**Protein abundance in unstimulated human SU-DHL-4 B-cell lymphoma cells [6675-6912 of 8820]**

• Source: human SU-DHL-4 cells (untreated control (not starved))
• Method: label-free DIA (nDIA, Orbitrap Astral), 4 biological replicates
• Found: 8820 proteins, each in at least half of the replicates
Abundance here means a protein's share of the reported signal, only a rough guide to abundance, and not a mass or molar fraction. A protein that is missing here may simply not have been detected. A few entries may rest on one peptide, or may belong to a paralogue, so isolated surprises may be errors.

gene	amount (ppm)	seen_in
CKM	6.1	4/4
TMEM65	6.1	4/4
RUSC1	6.1	4/4
CYB5R2	6.1	4/4
GPRIN1	6.1	4/4
XRCC3	6.1	4/4
TRPC4AP	6.1	4/4
ARHGAP18	6.1	4/4
DNAJC30	6.1	4/4
VMA22	6.1	4/4
MAPKBP1	6.1	4/4
AMMECR1L	6.1	4/4
SYNGR3	6.1	4/4
CKLF	6.1	4/4
FYN	6.1	4/4
SCIMP	6.1	4/4
ABCB6	6.1	4/4
SELENBP1	6.1	4/4
HEMK2	6.1	4/4
CDC37L1	6.1	4/4
ELOF1	6.1	4/4
IKZF2	6.1	4/4
ANKLE1	6.1	4/4
GZF1	6.1	4/4
ING5	6.1	4/4
DGKD	6.1	4/4
PIK3C2B	6.1	4/4
FANCB	6.1	4/4
AP1AR	6.1	4/4
PIGBOS1	6.1	4/4
USP46	6	4/4
LMBRD2	6	4/4
MYBL2	6	4/4
PARP10	6	4/4
ZSWIM1	6	3/4
RIGI	6	4/4
GPN2	6	4/4
KLHL42	6	4/4
CHD6	6	4/4
CERS4	6	4/4
KLHDC3	6	4/4
SGMS1	6	4/4
FAM53B	6	4/4
ARHGAP26	6	4/4
GPR18	6	4/4
PAAT	6	4/4
CMTM3	6	4/4
SLC25A33	6	4/4
ATRIP	6	4/4
SFTPD	6	4/4
LAPTM5	6	4/4
WFS1	6	4/4
RHBDD1	6	4/4
KIFBP	6	4/4
PMM1	6	4/4
LCAT	6	3/4
SLC25A16	6	4/4
HOXB4	6	4/4
CRELD2	6	4/4
BRF1	5.9	4/4
NARF	5.9	4/4
TFAP4	5.9	4/4
ITFG1	5.9	4/4
KDM5C	5.9	4/4
SLC26A6	5.9	4/4
CDC20	5.9	4/4
RPL26L1	5.9	4/4
OGFRL1	5.9	4/4
USP38	5.9	4/4
NPEPL1	5.9	4/4
TINF2	5.9	4/4
MUL1	5.9	4/4
TGFB1	5.9	4/4
JUP	5.9	4/4
ALKBH8	5.9	4/4
TATDN2	5.9	4/4
FBXO28	5.9	4/4
AGMAT	5.9	4/4
CNST	5.9	4/4
SIL1	5.9	4/4
BICRA	5.9	4/4
SKP2	5.9	4/4
SRXN1	5.9	4/4
RNF220	5.9	4/4
CASP9	5.9	4/4
CDK10	5.9	4/4
SLC25A36	5.9	4/4
PBLD	5.9	4/4
FLCN	5.9	4/4
BRPF3	5.9	4/4
ZNF624	5.9	3/4
PHF21A	5.8	4/4
TFPT	5.8	4/4
DOCK10	5.8	4/4
MAN2A2	5.8	4/4
GIPC3	5.8	4/4
DENND1A	5.8	4/4
NOMO1	5.8	4/4
ZBTB33	5.8	4/4
RNASEH1	5.8	4/4
GALT	5.8	4/4
ERO1B	5.8	4/4
ETS1	5.8	4/4
REST	5.8	4/4
TDG	5.8	4/4
RAD51B	5.8	4/4
ING4	5.8	4/4
BCAP29	5.8	4/4
RGPD2	5.8	4/4
ZNF436	5.8	4/4
STRADA	5.8	4/4
EPC2	5.8	4/4
SAMD4B	5.8	4/4
UGT8	5.8	4/4
CEP78	5.7	4/4
REEP6	5.7	3/4
PROSER1	5.7	4/4
MTFR1	5.7	4/4
PPP1R16B	5.7	4/4
SLC27A1	5.7	4/4
SMIM12	5.7	4/4
DEGS1	5.7	4/4
SENP2	5.7	4/4
GRB10	5.7	4/4
SEPTIN8	5.7	4/4
HLA-DMA	5.7	4/4
GRAMD1A	5.7	4/4
NUS1	5.7	4/4
PRKX	5.7	4/4
TRIM14	5.7	4/4
RWDD3	5.7	4/4
PER2	5.7	4/4
L3MBTL2	5.7	4/4
NCKAP5L	5.7	4/4
SENP7	5.7	4/4
ITGB7	5.7	4/4
TSR2	5.7	4/4
SERGEF	5.7	4/4
MPRIP	5.7	4/4
POMK	5.6	4/4
ZNF511	5.6	4/4
RHPN2	5.6	4/4
NAP1L5	5.6	4/4
MPV17	5.6	4/4
DNA2	5.6	4/4
IFNGR1	5.6	4/4
TEP1	5.6	4/4
MTMR10	5.6	4/4
IFT74	5.6	4/4
TTC22	5.6	4/4
LHFPL6	5.6	4/4
RMI1	5.6	4/4
GNB4	5.6	4/4
EAF2	5.6	4/4
SRF	5.6	4/4
SUPT7L	5.6	4/4
ZNF430	5.6	4/4
PIGN	5.6	4/4
SYNJ2BP	5.6	4/4
AKIRIN1	5.6	4/4
DPY19L3	5.6	4/4
TRIM13	5.6	4/4
MGAT3	5.6	4/4
SLC19A1	5.6	4/4
TYSND1	5.6	4/4
SLC6A8	5.6	4/4
SPON2	5.5	4/4
LPAR2	5.5	4/4
DIP2C	5.5	4/4
TAF1A	5.5	4/4
DEGS2	5.5	4/4
S100PBP	5.5	4/4
BCL9L	5.5	4/4
MPP1	5.5	4/4
GFOD2	5.5	4/4
ANKIB1	5.5	4/4
TMEM38A	5.5	4/4
BNIP2	5.5	4/4
ST6GALNAC4	5.5	4/4
MTNAP1	5.5	4/4
THEM4	5.5	4/4
SLC25A52	5.5	4/4
ZNHIT3	5.5	4/4
MELK	5.5	4/4
SMIM7	5.5	4/4
ANGEL2	5.5	4/4
QSER1	5.5	4/4
FBXL17	5.5	4/4
BMF	5.5	4/4
KHDRBS3	5.5	3/4
ING2	5.5	4/4
MVB12A	5.5	4/4
FHIP1B	5.5	4/4
RAB1C	5.5	4/4
C18orf21	5.5	4/4
LLGL2	5.5	4/4
PCCB	5.5	4/4
CERS5	5.5	4/4
CFAP418	5.5	4/4
POLI	5.5	4/4
SECISBP2L	5.5	4/4
MYSM1	5.4	4/4
MEF2C	5.4	4/4
HJURP	5.4	4/4
PKP4	5.4	4/4
EYS	5.4	4/4
MAPKAPK5	5.4	4/4
PPFIBP1	5.4	4/4
ZBTB11	5.4	4/4
CEP152	5.4	4/4
EIF4EBP2	5.4	4/4
RP9	5.4	4/4
CHKB	5.4	4/4
CHSY1	5.4	4/4
KANSL2	5.4	4/4
LACC1	5.4	4/4
SPATA2	5.4	4/4
DOT1L	5.4	4/4
NCF2	5.4	4/4
SLC35D1	5.4	4/4
POC5	5.4	4/4
SINHCAF	5.4	4/4
EIF4EBP3	5.4	4/4
JUNB	5.4	4/4
C2orf69	5.4	4/4
CDK2AP1	5.4	4/4
ZNF691	5.4	4/4
APLF	5.4	4/4
PRXL2B	5.3	4/4
FBH1	5.3	4/4
ZFYVE21	5.3	4/4
C6orf120	5.3	4/4
PNPLA7	5.3	4/4
TEX261	5.3	4/4
NEK6	5.3	4/4
MIER3	5.3	4/4
HERC3	5.3	4/4
KRT5	5.3	4/4